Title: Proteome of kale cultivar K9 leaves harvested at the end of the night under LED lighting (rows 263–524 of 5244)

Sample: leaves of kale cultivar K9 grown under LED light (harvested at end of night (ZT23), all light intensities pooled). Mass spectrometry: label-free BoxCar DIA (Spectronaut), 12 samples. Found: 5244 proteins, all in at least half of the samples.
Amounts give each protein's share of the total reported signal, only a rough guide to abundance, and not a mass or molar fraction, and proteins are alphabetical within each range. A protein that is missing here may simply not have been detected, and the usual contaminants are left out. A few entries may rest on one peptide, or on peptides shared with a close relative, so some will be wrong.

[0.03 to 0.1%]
  S-adenosylmethionine synthase (A0A0D2ZQX7)
  Glyoxalase domain-containing protein (A0A0D2ZRH4)
  PAP_fibrillin domain-containing protein (A0A0D2ZS19)
  ADP-ribosylation factor (A0A0D2ZSK2)
  S4 RNA-binding domain-containing protein (A0A0D2ZSM3)
  40S ribosomal protein S25 (A0A0D2ZT76)
  YMF19 domain-containing protein (A0A0D2ZTM7)
  Uncharacterized protein (A0A0D2ZUL6)
  Uncharacterized protein (A0A0D2ZWY3)
  Maternal effect embryo arrest 59 (A0A0D3A1B0)
  Aquaporin (A0A0D3A1U7)
  FA_desaturase domain-containing protein (A0A0D3A302)
  Glutaredoxin domain-containing protein (A0A0D3A3P4)
  16 kDa subunit of oxygen evolving system of photosystem II (A0A0D3A4T4)
  L-ascorbate oxidase (A0A0D3A520)
  RRM domain-containing protein (A0A0D3A622)
  Proteasome subunit beta (A0A0D3A843)
  NAD(P)-bd_dom domain-containing protein (A0A0D3A8W2)
  TPM_phosphatase domain-containing protein (A0A0D3A9U5)
  DUF7081 domain-containing protein (A0A0D3ABJ3)
  Ribosomal_L7Ae domain-containing protein (A0A0D3ACH8)
  Ribosomal protein L37 (A0A0D3AD79)
  (S)-2-hydroxy-acid oxidase (A0A0D3ADP1)
  Lysine--tRNA ligase (A0A0D3AEE9)
  Small nuclear ribonucleoprotein G (A0A0D3AEG7)
  UTP--glucose-1-phosphate uridylyltransferase (A0A0D3AFV4)
  RNA helicase (A0A0D3AIJ6)
  UDP-glucose 6-dehydrogenase (A0A0D3AJ76)
  Rubredoxin-like domain-containing protein (A0A0D3AJG1)
  NAD(P)-bd_dom domain-containing protein (A0A0D3AL10)
  Peptidylprolyl isomerase (A0A0D3ALZ9)
  Pyruvate dehydrogenase E1 component subunit beta (A0A0D3AN09)
  Isocitrate dehydrogenase (A0A0D3ANA7)
  50S ribosomal protein L22, chloroplastic (A0A0D3ANN2)
  Ribosomal_L18e/L15P domain-containing protein (A0A0D3AP78)
  Acetylornithine transaminase (A0A0D3ARV3)
  V-type proton ATPase subunit E (A0A0D3AT29)
  Mitochondrial carnitine/acylcarnitine carrier-like protein (A0A0D3AUP7)
  Sulfite oxidase (A0A0D3AUW5)
  Uncharacterized protein (A0A0D3AV15)
  Fructose-bisphosphate aldolase (A0A0D3AV28)
  Proteasome endopeptidase complex (A0A0D3AW76)
  50S ribosomal protein L12, chloroplastic (A0A0D3AWA9)
  40S ribosomal protein S24 (A0A0D3AX62)
  Annexin (A0A0D3AYS3)
  Hydroxymethylbilane synthase (A0A0D3B096)
  Inorganic diphosphatase (A0A0D3B0D7)
  5-methyltetrahydropteroyltriglutamate--homocysteine S-methyltransferase (A0A0D3B1Q4)
  Tubulin alpha chain (A0A0D3B200)
  Germin-like protein (A0A0D3B244)
  HATPase_c domain-containing protein (A0A0D3B360)
  Dihydrolipoyllysine-residue succinyltransferase (A0A0D3B3E5)
  RRM domain-containing protein (A0A0D3B5D5)
  60S ribosomal protein L36 (A0A0D3B5F9)
  Annexin (A0A0D3B5Q0)
  S5 DRBM domain-containing protein (A0A0D3B6A6)
  60S ribosomal protein L7a (A0A0D3B747)
  Rieske domain-containing protein (A0A0D3B7H2)
  Cupin_3 domain-containing protein (A0A0D3B7Z1)
  Glyco_18 domain-containing protein (A0A0D3B926)
  5-methyltetrahydropteroyltriglutamate--homocysteine S-methyltransferase (A0A0D3B9K2)
  60S ribosomal protein L35 (A0A0D3BAD4)
  60S ribosomal protein L18a (A0A0D3BBB7)
  Xyloglucan endotransglucosylase/hydrolase (A0A0D3BDI6)
  ADP-ribosylation factor-like protein 8A (A0A0D3BEK7)
  Uncharacterized protein (A0A0D3BHQ4)
  Malate dehydrogenase (A0A0D3BHU5)
  Lipase_GDSL domain-containing protein (A0A0D3BIW2)
  EF1_GNE domain-containing protein (A0A0D3BJ21)
  S-adenosylmethionine transporter (A0A0D3BJF9)
  PCI domain-containing protein (A0A0D3BKF0)
  DNA-directed RNA polymerase subunit beta (A0A0D3BKN9)
  D-3-phosphoglycerate dehydrogenase (A0A0D3BLF4)
  AAA domain-containing protein (A0A0D3BMZ2)
  Aconitase_C domain-containing protein (A0A0D3BPH6)
  60S ribosomal protein L7 (A0A0D3BPP8)
  ATPase_AAA_core domain-containing protein (A0A0D3BQG5)
  Phosphopyruvate hydratase (A0A0D3BRG9)
  PAP_fibrillin domain-containing protein (A0A0D3BRT9)
  DLH domain-containing protein (A0A0D3BST8)
  AAA domain-containing protein (A0A0D3BTC0)
  Peptidyl-prolyl cis-trans isomerase (A0A0D3BTP6)
  Uncharacterized protein (A0A0D3BUD3)
  Ribosome-recycling factor, chloroplastic (A0A0D3BW40)
  Transketolase (A0A0D3BWL2)
  Guanosine nucleotide diphosphate dissociation inhibitor (A0A0D3BWS9)
  PsbP domain-containing protein (A0A0D3BXH2)
  Large ribosomal subunit protein bL27c (A0A0D3C0C3)
  6-phosphogluconate dehydrogenase, decarboxylating (A0A0D3C0I3)
  RRM domain-containing protein (A0A0D3C112)
  PLAT domain-containing protein (A0A0D3C143)
  Uncharacterized protein (A0A0D3C291)
  RRM domain-containing protein (A0A0D3C4A8)
  Ribosomal_S7 domain-containing protein (A0A0D3C4R3)
  Rhodanese domain-containing protein (A0A0D3C5S2)
  Phosphoenolpyruvate carboxylase (A0A0D3C5V4)
  Phospholipase A1 (A0A0D3C5W0)
  Peptidase A1 domain-containing protein (A0A0D3C6Y8)
  Protoporphyrinogen oxidase (A0A0D3C737)
  ATP-dependent Clp protease proteolytic subunit (A0A0D3C753)
  L-ascorbate peroxidase (A0A0D3C8E0)
  Protein groES (A0A0D3CAC5)
  Catalase (A0A0D3CBU1)
  Annexin (A0A0D3CGB8)
  RING-type domain-containing protein (A0A0D3CI19)
  Actin (A0A0D3CIQ7)
  Small ribosomal subunit protein bS20c (A0A0D3CJZ8)
  60S acidic ribosomal protein P0 (A0A0D3CLR0)
  DUF642 domain-containing protein (A0A0D3CLW8)
  Dihydrolipoyl dehydrogenase (A0A0D3CP20)
  PAP_fibrillin domain-containing protein (A0A0D3CPX3)
  Malate dehydrogenase (A0A0D3CQN2)
  PDZ domain-containing protein (A0A0D3CSF0)
  RRM domain-containing protein (A0A0D3CTL6)
  DJ-1/PfpI domain-containing protein (A0A0D3CTU5)
  Transket_pyr domain-containing protein (A0A0D3CTY8)
  SAM_MPBQ_MSBQ_MT domain-containing protein (A0A0D3CVG9)
  Small ribosomal subunit protein uS9c (A0A0D3CWK5)
  Glyoxalase I (A0A0D3CYL6)
  S1 motif domain-containing protein (A0A0D3CZX2)
  CRAL-TRIO domain-containing protein (A0A0D3D022)
  Carboxyvinyl-carboxyphosphonate phosphorylmutase, chloroplastic (A0A0D3D1B0)
  Ferredoxin--nitrite reductase, chloroplastic (A0A0D3D3Z5)
  ATP synthase protein MI25 (A0A0D3D465)
  Proteasome subunit alpha type (A0A0D3D4D5)
  Glucose-1-phosphate adenylyltransferase (A0A0D3D4Q4)
  Ribosomal_L18_c domain-containing protein (A0A0D3D4R1)
  Uncharacterized protein (A0A0D3D518)
  dihydroxy-acid dehydratase (A0A0D3D548)
  MBD domain-containing protein (A0A0D3D7E8)
  Dehydrin (A0A0D3D7U0)
  Elongation factor Tu (A0A0D3D906)
  Uncharacterized protein (A0A0D3D9B8)
  Complex1_49kDa domain-containing protein (A0A0D3DAG4)
  NAD(P)H dehydrogenase (quinone) (A0A0D3DBY7)
  Rubisco accumulation factor 1 C-terminal domain-containing protein (A0A0D3DCB7)
  PSII_BNR domain-containing protein (A0A0D3DDD9)
  Rhodanese domain-containing protein (A0A0D3DDE4)
  Pentose-5-phosphate 3-epimerase (A0A0D3DDK7)
  RRM domain-containing protein (A0A0D3DE64)
  ATP synthase subunit d, mitochondrial (A0A0D3DE66)
  Uncharacterized protein (A0A0D3DEA1)
  Mg-por_mtran_C domain-containing protein (A0A0D3DFZ4)
  Superoxide dismutase (A0A0D3DFZ9)
  NADPH-protochlorophyllide oxidoreductase (A0A0D3DGE4)
  Nicotiana lesion-inducing like (A0A0D3DIT0)
  50S ribosomal protein L21, chloroplastic (A0A0D3DKI8)
  Uncharacterized protein (A0A0D3DNC9)
  Sinigrinase (A0A0D3DPA9)
  Ribosomal_L6e_N domain-containing protein (A0A0D3DQ74)
  Aldedh domain-containing protein (A0A0D3DR38)
  Aldedh domain-containing protein (A0A0D3DR99)
  TRASH domain-containing protein (A0A0D3DSN8)
  Glutathione reductase (A0A0D3DT25)
  Chlorophyll a-b binding protein, chloroplastic (A0A0D3DT59)
  Ferritin (A0A0D3DTJ6)
  Magnesium-protoporphyrin IX monomethyl ester (oxidative) cyclase (A0A0D3DTS5)
  ATP synthase 24 kDa subunit, mitochondrial (A0A0D3DW47)
  RRM domain-containing protein (A0A0D3DW57)
  Ribosomal_L6e_N domain-containing protein (A0A0D3DWN4)
  WD_REPEATS_REGION domain-containing protein (A0A0D3DWQ3)
  ATP-dependent Clp protease proteolytic subunit (A0A0D3DXS2)
  Elongation factor Tu (A0A0D3E058)
  40S ribosomal protein S27 (A0A0D3E0R6)
  Glyoxalase_6 domain-containing protein (A0A0D3E0U6)
  Glutamyl-tRNA synthetase (A0A0D3E183)
  Calnexin homolog (A0A0D3E1S1)
  DHQ_synthase domain-containing protein (A0A0D3E2R7)
  Peroxidase (A0A0D3E2V6)
  Peptidyl-prolyl cis-trans isomerase (A0A0D3E317)
  Succinate--CoA ligase (A0A0D3E3Z1)
  Uncharacterized protein (A0A0D3E4P3)
  Acid phosphatase (A0A0D3E6C7)
  Phosphoglycolate phosphatase (A0A0D3E7A9)
  30S ribosomal protein S17, chloroplastic (A0A0D3E7C9)
  30S ribosomal protein S17, chloroplastic (A0A0D3E7D0)
  Phosphatase PP2A regulatory subunit A/Splicing factor 3B subunit 1-like HEAT repeat domain-containing protein (A0A0D3E7X6)
  Ribosomal_S10 domain-containing protein (A0A0D3EA36)
  Phosphoglucomutase (alpha-D-glucose-1,6-bisphosphate-dependent) (A0A0D3EA69)
  Thylakoid lumenal 17.4 kDa protein, chloroplastic (A0A0D3EAP2)
  Asparagine--tRNA ligase (A0A0D3EBU7)
  Protein disulfide-isomerase (A0A0D3ED69)
  PAP_fibrillin domain-containing protein (A0A0D3EDW4)
  Glutamate dehydrogenase (A0A0D3EEJ0)
  GrpE protein homolog (A0A0D3EEP0)
  Inorganic diphosphatase (A0A0D3EGP5)
  Hydroxymethylbilane synthase (A0A0D3EGW0)
  Peptidase A1 domain-containing protein (A0A0D3EH13)
  Pentose-5-phosphate 3-epimerase (A0A0D3EH74)
  NAD(P)-bd_dom domain-containing protein (A0A0D3EID2)
  Elongation factor Ts, mitochondrial (EFTS)
  Pyrophosphate--fructose 6-phosphate 1-phosphotransferase subunit alpha (PFP-ALPHA)

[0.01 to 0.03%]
  Large ribosomal subunit protein uL29c (A0A0D2ZQ45)
  3-isopropylmalate dehydratase (A0A0D2ZR91)
  J domain-containing protein (A0A0D3A0W5)
  Peptidyl-prolyl cis-trans isomerase (A0A0D3A1W3)
  SWIB domain-containing protein (A0A0D3A215)
  60S ribosomal protein L32 (A0A0D3A400)
  Small nuclear ribonucleoprotein-associated protein (A0A0D3A4M4)
  Protochlorophyllide reductase (A0A0D3A6Y3)
  Branched-chain-amino-acid aminotransferase (A0A0D3A9J1)
  RRM domain-containing protein (A0A0D3AB14)
  NAM-associated domain-containing protein (A0A0D3AJ88)
  Methionine S-methyltransferase (A0A0D3AN38)
  Uncharacterized protein (A0A0D3AR66)
  Adenosine kinase (A0A0D3AZJ2)
  T-complex protein 1 subunit zeta (A0A0D3B1F2)
  Plastoquinol--plastocyanin reductase (A0A0D3B8L3)
  Uncharacterized protein (A0A0D3BAE5)
  Assimilatory sulfite reductase (ferredoxin) (A0A0D3BAL2)
  Peptidylprolyl isomerase (A0A0D3BD95)
  DUF1990 domain-containing protein (A0A0D3BEB8)
  Pyruvate kinase (A0A0D3BFC9)
  Aldedh domain-containing protein (A0A0D3BFR4)
  CSC1-like protein ERD4 (A0A0D3BJ42)
  Polyadenylate-binding protein (A0A0D3BLH1)
  Photosystem I reaction center subunit VI (A0A0D3BMM4)
  Complex III subunit II (A0A0D3BMP0)
  Ribosomal_L23eN domain-containing protein (A0A0D3BQK7)
  BED-type domain-containing protein (A0A0D3BWW9)
  Uncharacterized protein (A0A0D3BXM6)
  Actin (A0A0D3BYA4)
  UDP-glucose 6-dehydrogenase (A0A0D3BZT1)
  RuBisCO large subunit-binding protein subunit alpha, chloroplastic (A0A0D3C2G7)
  26S proteasome non-ATPase regulatory subunit 1 homolog (A0A0D3C3S3)
  S5 DRBM domain-containing protein (A0A0D3C408)
  SRP54 domain-containing protein (A0A0D3C6G7)
  Coproporphyrinogen oxidase (A0A0D3C7C1)
  PCI domain-containing protein (A0A0D3CEF4)
  Thioredoxin-dependent peroxiredoxin (A0A0D3CL44)
  Clathrin heavy chain (A0A0D3CL97)
  Epithiospecifier protein (A0A0D3CQU9)
  Uncharacterized protein (A0A0D3CRY5)
  Diacylglycerol O-acyltransferase (A0A0D3CST8)
  SRP54 domain-containing protein (A0A0D3CTG1)
  Glutathione S-transferase (A0A0D3CVZ5)
  Germin-like protein (A0A0D3CX29)
  Rieske domain-containing protein (A0A0D3CZV7)
  Uncharacterized protein (A0A0D3D0B2)
  Polyadenylate-binding protein (A0A0D3D411)
  HIT domain-containing protein (A0A0D3D5M4)
  Protein disulfide-isomerase (A0A0D3D7M0)
  Zeaxanthin epoxidase, chloroplastic (A0A0D3D896)
  KOW domain-containing protein (A0A0D3DDR1)
  Epimerase domain-containing protein (A0A0D3DHF0)
  PKS_ER domain-containing protein (A0A0D3DIC6)
  Glycine cleavage system H protein (A0A0D3DKT0)
  ATP-dependent Clp protease proteolytic subunit (A0A0D3DNJ9)
  Calreticulin (A0A0D3DNK8)
  Peptidase A1 domain-containing protein (A0A0D3DNR6)
  Ferredoxin--NADP reductase, chloroplastic (A0A0D3DQI2)
  Uncharacterized protein (A0A0D3DRC9)
  Cytochrome b5 heme-binding domain-containing protein (A0A0D3DRH6)
  60S ribosomal protein L37a (A0A0D3DUK1)
  L-ascorbate peroxidase (A0A0D3DYI3)
  26S proteasome regulatory subunit RPN11 (A0A0D3E1K3)
  Cytochrome P450 (A0A0D3E5P5)
  Thioredoxin domain-containing protein (A0A0D3E658)
  Uncharacterized protein (A0A0D3EBE4)
  Uncharacterized protein (A0A0D3ECB6)
  Formate dehydrogenase, mitochondrial (A0A0D3EFG5)
  Fatty acyl-CoA reductase (Wax1)